== Plasmodium falciparum PF3D7_0214800, Uncharacterized protein ==

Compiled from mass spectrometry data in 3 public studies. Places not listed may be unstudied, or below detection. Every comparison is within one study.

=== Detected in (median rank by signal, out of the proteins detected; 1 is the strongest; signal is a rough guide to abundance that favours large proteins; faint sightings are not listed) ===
  gametocytes — rank 1800 of 4300 (1 study)
  cultured cells — rank 1800 of 3800 (2 studies, 1500 to 2200)
  asexual blood stage (Plasmodium falciparum with Homo sapiens) — rank 3100 of 5900 (1 study)

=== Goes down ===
  Plasmodium falciparum IGP2 gametocytes in cultured human red blood cells | DPL deletion vs wild type, day 9 | 1.5× (n=4)